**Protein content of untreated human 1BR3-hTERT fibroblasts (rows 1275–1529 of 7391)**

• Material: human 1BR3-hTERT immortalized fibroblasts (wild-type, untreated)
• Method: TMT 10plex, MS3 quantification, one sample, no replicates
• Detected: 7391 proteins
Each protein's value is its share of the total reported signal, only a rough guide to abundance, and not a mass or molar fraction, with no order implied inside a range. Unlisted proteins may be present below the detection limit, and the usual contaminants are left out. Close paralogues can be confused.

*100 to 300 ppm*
• ABCD3 (ATP-binding cassette sub-family D member 3)
• ACADM (Medium-chain specific acyl-CoA dehydrogenase, mitochondrial)
• ACBD3 (Golgi resident protein GCP60)
• ACTL6A (Actin-like protein 6A)
• ADAM9 (Disintegrin and metalloproteinase domain-containing protein 9)
• ADGRE5 (Adhesion G protein-coupled receptor E5)
• AKR1A1 (Aldo-keto reductase family 1 member A1)
• AKR1B1 (Aldo-keto reductase family 1 member B1)
• ALDH1B1 (Aldehyde dehydrogenase X, mitochondrial)
• ALDH9A1 (4-trimethylaminobutyraldehyde dehydrogenase)
• ANKLE2 (Ankyrin repeat and LEM domain-containing protein 2)
• ANXA11 (Annexin A11)
• AP1B1 (AP-1 complex subunit beta-1)
• AP2A2 (AP-2 complex subunit alpha-2)
• APMAP (Adipocyte plasma membrane-associated protein)
• ARF6 (ADP-ribosylation factor 6)
• ARHGAP17 (Rho GTPase-activating protein 17)
• ARHGDIA (Rho GDP-dissociation inhibitor 1)
• ARPC3 (Actin-related protein 2/3 complex subunit 3)
• BANF1 (Barrier-to-autointegration factor)
• BAZ1A (Bromodomain adjacent to zinc finger domain protein 1A)
• BCCIP (BRCA2 and CDKN1A-interacting protein)
• BTAF1 (TATA-binding protein-associated factor 172)
• BUB3 (Mitotic checkpoint protein BUB3)
• BYSL (Bystin)
• CAMSAP2 (Calmodulin-regulated spectrin-associated protein 2)
• CAPG (Macrophage-capping protein)
• CBX1 (Chromobox protein homolog 1)
• CC2D1A (Coiled-coil and C2 domain-containing protein 1A)
• CCDC22 (Coiled-coil domain-containing protein 22)
• CCDC47 (PAT complex subunit CCDC47)
• CCDC6 (Coiled-coil domain-containing protein 6)
• CD2BP2 (CD2 antigen cytoplasmic tail-binding protein 2)
• CD63 (CD63 antigen)
• CDK1 (Cyclin-dependent kinase 1)
• CEP131 (Centrosomal protein of 131 kDa)
• CHORDC1 (Cysteine and histidine-rich domain-containing protein 1)
• CIRBP (Cold-inducible RNA-binding protein)
• CLPX (ATP-dependent clpX-like chaperone, mitochondrial)
• CLTA (Clathrin light chain A)
• COX4I1 (Cytochrome c oxidase subunit 4 isoform 1, mitochondrial)
• CPSF2 (Cleavage and polyadenylation specificity factor subunit 2)
• CPSF6 (Cleavage and polyadenylation specificity factor subunit 6)
• CRYZ (Quinone oxidoreductase)
• CSNK2A2 (Casein kinase II subunit alpha')
• CTR9 (RNA polymerase-associated protein CTR9 homolog)
• CTSC (Dipeptidyl peptidase 1)
• CUL5 (Cullin-5)
• CUTA (Protein CutA)
• CYFIP1 (Cytoplasmic FMR1-interacting protein 1)
• DBNL (Drebrin-like protein)
• DHCR24 (Delta(24)-sterol reductase)
• DHX29 (ATP-dependent RNA helicase DHX29)
• DLGAP5 (Disks large-associated protein 5)
• DNAJC8 (DnaJ homolog subfamily C member 8)
• DOCK1 (Dedicator of cytokinesis protein 1)
• DRG1 (Developmentally-regulated GTP-binding protein 1)
• DTYMK (Thymidylate kinase)
• DYNC1I2 (Cytoplasmic dynein 1 intermediate chain 2)
• EIF2AK2 (Interferon-induced, double-stranded RNA-activated protein kinase)
• EIF2AK4 (eIF-2-alpha kinase GCN2)
• ELP1 (Elongator complex protein 1)
• ENG (Endoglin)
• EP400 (E1A-binding protein p400)
• EPS8 (Epidermal growth factor receptor kinase substrate 8)
• ERCC6L (DNA excision repair protein ERCC-6-like)
• ERLIN1 (Erlin-1)
• EXOC2 (Exocyst complex component 2)
• FAM114A2 (Protein FAM114A2)
• FASTKD2 (FAST kinase domain-containing protein 2, mitochondrial)
• FKBP9 (Peptidyl-prolyl cis-trans isomerase FKBP9)
• FLOT1 (Flotillin-1)
• FNDC3B (Fibronectin type III domain-containing protein 3B)
• FXR2 (RNA-binding protein FXR2)
• GALNT2 (Polypeptide N-acetylgalactosaminyltransferase 2)
• GDI1 (Rab GDP dissociation inhibitor alpha)
• GOLGA1 (Golgin subfamily A member 1)
• GOLGA2 (Golgin subfamily A member 2)
• GOLGA5 (Golgin subfamily A member 5)
• GOPC (Golgi-associated PDZ and coiled-coil motif-containing protein)
• GPX8 (Probable glutathione peroxidase 8)
• GRSF1 (G-rich sequence factor 1)
• GSTO1 (Glutathione S-transferase omega-1)
• GTF2F2 (General transcription factor IIF subunit 2)
• GYS1 (Glycogen [starch] synthase, muscle)
• H1-10 (Histone H1.10)
• HAT1 (Histone acetyltransferase type B catalytic subunit)
• HBS1L (HBS1-like protein)
• HCCS (Holocytochrome c-type synthase)
• HDAC2 (Histone deacetylase 2)
• HERC4 (Probable E3 ubiquitin-protein ligase HERC4)
• HMBS (Porphobilinogen deaminase)
• HMGN1 (Non-histone chromosomal protein HMG-14)
• HNRNPA0 (Heterogeneous nuclear ribonucleoprotein A0)
• HPCAL1 (Hippocalcin-like protein 1)
• HPRT1 (Hypoxanthine-guanine phosphoribosyltransferase)
• HSDL2 (Hydroxysteroid dehydrogenase-like protein 2)
• IDH3A (Isocitrate dehydrogenase [NAD] subunit alpha, mitochondrial)
• IGF2BP3 (Insulin-like growth factor 2 mRNA-binding protein 3)
• INPPL1 (Phosphatidylinositol 3,4,5-trisphosphate 5-phosphatase 2)
• ITPRID2 (Protein ITPRID2)
• JPT2 (Jupiter microtubule associated homolog 2)
• KIF2A (Kinesin-like protein KIF2A)
• KRR1 (KRR1 small subunit processome component homolog)
• LGALS3 (Galectin-3)
• LGALS8 (Galectin-8)
• LMAN2 (Vesicular integral-membrane protein VIP36)
• LRPAP1 (Alpha-2-macroglobulin receptor-associated protein)
• METTL13 (eEF1A lysine and N-terminal methyltransferase)
• MON2 (Protein MON2 homolog)
• MOV10 (Helicase MOV-10)
• MPHOSPH10 (U3 small nucleolar ribonucleoprotein protein MPP10)
• MPST (3-mercaptopyruvate sulfurtransferase)
• MRE11 (Double-strand break repair protein MRE11)
• MRPL11 (Large ribosomal subunit protein uL11m)
• MRPL39 (Large ribosomal subunit protein mL39)
• MRPL45 (Large ribosomal subunit protein mL45)
• MRPL47 (Large ribosomal subunit protein uL29m)
• MRPS31 (Small ribosomal subunit protein mS31)
• MTCL1 (Microtubule cross-linking factor 1)
• MXRA8 (Matrix remodeling-associated protein 8)
• NAA10 (N-alpha-acetyltransferase 10)
• NAA50 (N-alpha-acetyltransferase 50)
• NAPA (Alpha-soluble NSF attachment protein)
• NAV1 (Neuron navigator 1)
• NDUFB11 (NADH dehydrogenase [ubiquinone] 1 beta subcomplex subunit 11, mitochondrial)
• NDUFS2 (NADH dehydrogenase [ubiquinone] iron-sulfur protein 2, mitochondrial)
• NDUFV2 (NADH dehydrogenase [ubiquinone] flavoprotein 2, mitochondrial)
• NELFE (Negative elongation factor E)
• NEMF (Ribosome quality control complex subunit NEMF)
• NKRF (NF-kappa-B-repressing factor)
• NME1 (Nucleoside diphosphate kinase A)
• NSDHL (Sterol-4-alpha-carboxylate 3-dehydrogenase, decarboxylating)
• NSFL1C (NSFL1 cofactor p47)
• NT5DC1 (5'-nucleotidase domain-containing protein 1)
• NT5E (5'-nucleotidase)
• NUP188 (Nucleoporin NUP188)
• NUP62 (Nuclear pore glycoprotein p62)
• OAT (Ornithine aminotransferase, mitochondrial)
• OGA (Protein O-GlcNAcase)
• OPTN (Optineurin)
• OSBPL8 (Oxysterol-binding protein-related protein 8)
• P4HA2 (Prolyl 4-hydroxylase subunit alpha-2)
• PABPN1 (Polyadenylate-binding protein 2)
• PAK1IP1 (p21-activated protein kinase-interacting protein 1)
• PARK7 (Parkinson disease protein 7)
• PARN (Poly(A)-specific ribonuclease PARN)
• PC (Pyruvate carboxylase, mitochondrial)
• PCK2 (Phosphoenolpyruvate carboxykinase [GTP], mitochondrial)
• PCNP (PEST proteolytic signal-containing nuclear protein)
• PDCL3 (Phosducin-like protein 3)
• PDGFRA (Platelet-derived growth factor receptor alpha)
• PDGFRB (Platelet-derived growth factor receptor beta)
• PDHA1 (Pyruvate dehydrogenase E1 component subunit alpha, somatic form, mitochondrial)
• PDHB (Pyruvate dehydrogenase E1 component subunit beta, mitochondrial)
• PFDN5 (Prefoldin subunit 5)
• PFKM (ATP-dependent 6-phosphofructokinase, muscle type)
• PHLDB1 (Pleckstrin homology-like domain family B member 1)
• PHLDB2 (Pleckstrin homology-like domain family B member 2)
• PICALM (Phosphatidylinositol-binding clathrin assembly protein)
• PITPNB (Phosphatidylinositol transfer protein beta isoform)
• PLCG1 (1-phosphatidylinositol 4,5-bisphosphate phosphodiesterase gamma-1)
• PNP (Purine nucleoside phosphorylase)
• POGLUT3 (Protein O-glucosyltransferase 3)
• POLA1 (DNA polymerase alpha catalytic subunit)
• PPIL4 (Peptidyl-prolyl cis-trans isomerase-like 4)
• PPME1 (Protein phosphatase methylesterase 1)
• PPP1R9B (Neurabin-2)
• PPP4R1 (Serine/threonine-protein phosphatase 4 regulatory subunit 1)
• PPP5C (Serine/threonine-protein phosphatase 5)
• PRC1 (Protein regulator of cytokinesis 1)
• PRMT5 (Protein arginine N-methyltransferase 5)
• PRRC2B (Protein PRRC2B)
• PSMA2 (Proteasome subunit alpha type-2)
• PSMB1 (Proteasome subunit beta type-1)
• PSMB2 (Proteasome subunit beta type-2)
• PSMD8 (26S proteasome non-ATPase regulatory subunit 8)
• PSMD9 (26S proteasome non-ATPase regulatory subunit 9)
• PTCD3 (Small ribosomal subunit protein mS39)
• PTPA (Serine/threonine-protein phosphatase 2A activator)
• PWP2 (Periodic tryptophan protein 2 homolog)
• RAB10 (Ras-related protein Rab-10)
• RAB13 (Ras-related protein Rab-13)
• RAB14 (Ras-related protein Rab-14)
• RABGAP1 (Rab GTPase-activating protein 1)
• RAC1 (Ras-related C3 botulinum toxin substrate 1)
• RAD23B (UV excision repair protein RAD23 homolog B)
• RBM34 (RNA-binding protein 34)
• RFC4 (Replication factor C subunit 4)
• RIC8A (Chaperone Ric-8A)
• SACM1L (Phosphatidylinositol-3-phosphatase SAC1)
• SARS2 (Serine--tRNA ligase, mitochondrial)
• SCARB2 (Lysosome membrane protein 2)
• SDAD1 (Protein SDA1 homolog)
• SDF4 (45 kDa calcium-binding protein)
• SEC13 (Protein SEC13 homolog)
• SEC24D (Protein transport protein Sec24D)
• SEH1L (Nucleoporin SEH1)
• SGTA (Small glutamine-rich tetratricopeptide repeat-containing protein alpha)
• SHCBP1 (SHC SH2 domain-binding protein 1)
• SIPA1 (Signal-induced proliferation-associated protein 1)
• SKIC2 (Superkiller complex protein 2)
• SLC25A1 (Tricarboxylate transport protein, mitochondrial)
• SLC7A1 (High affinity cationic amino acid transporter 1)
• SMARCA1 (SWI/SNF-related matrix-associated actin-dependent regulator of chromatin subfamily A member 1)
• SMG1 (Serine/threonine-protein kinase SMG1)
• SMTN (Smoothelin)
• SNAP23 (Synaptosomal-associated protein 23)
• SNRNP40 (U5 small nuclear ribonucleoprotein 40 kDa protein)
• SNX1 (Sorting nexin-1)
• SNX6 (Sorting nexin-6)
• SNX9 (Sorting nexin-9)
• SQOR (Sulfide:quinone oxidoreductase, mitochondrial)
• SQSTM1 (Sequestosome-1)
• SRP14 (Signal recognition particle 14 kDa protein)
• SRRM1 (Serine/arginine repetitive matrix protein 1)
• SSBP1 (Single-stranded DNA-binding protein, mitochondrial)
• STAG1 (Cohesin subunit SA-1)
• STXBP1 (Syntaxin-binding protein 1)
• SYAP1 (Synapse-associated protein 1)
• TARDBP (TAR DNA-binding protein 43)
• TBC1D15 (TBC1 domain family member 15)
• TCEA1 (Transcription elongation factor A protein 1)
• TCF25 (Ribosome quality control complex subunit TCF25)
• TFB2M (Dimethyladenosine transferase 2, mitochondrial)
• THOC5 (THO complex subunit 5)
• TIPRL (TIP41-like protein)
• TK1 (Thymidine kinase, cytosolic)
• TMED2 (Transmembrane emp24 domain-containing protein 2)
• TOE1 (Target of EGR1 protein 1)
• TOMM40 (Mitochondrial import receptor subunit TOM40 homolog)
• TRIM32 (E3 ubiquitin-protein ligase TRIM32)
• TRMT5 (tRNA (guanine(37)-N(1))-methyltransferase)
• TRPV2 (Transient receptor potential cation channel subfamily V member 2)
• TSFM (Elongation factor Ts, mitochondrial)
• U2AF1 (Splicing factor U2AF 35 kDa subunit)
• UBA3 (NEDD8-activating enzyme E1 catalytic subunit)
• UBR5 (E3 ubiquitin-protein ligase UBR5)
• UQCRC2 (Cytochrome b-c1 complex subunit 2, mitochondrial)
• USP13 (Ubiquitin carboxyl-terminal hydrolase 13)
• USP15 (Ubiquitin carboxyl-terminal hydrolase 15)
• VAT1 (Synaptic vesicle membrane protein VAT-1 homolog)
• VPS4B (Vacuolar protein sorting-associated protein 4B)
• WASHC4 (WASH complex subunit 4)
• WDHD1 (WD repeat and HMG-box DNA-binding protein 1)
• WDR3 (WD repeat-containing protein 3)
• WDR43 (WD repeat-containing protein 43)
• XAB2 (Pre-mRNA-splicing factor SYF1)
• XPNPEP1 (Xaa-Pro aminopeptidase 1)
• XPO7 (Exportin-7)
• XRN1 (5'-3' exoribonuclease 1)
• YME1L1 (ATP-dependent zinc metalloprotease YME1L1)
• YTHDF3 (YTH domain-containing family protein 3)
• ZC3H7A (Zinc finger CCCH domain-containing protein 7A)
• ZNF185 (Zinc finger protein 185)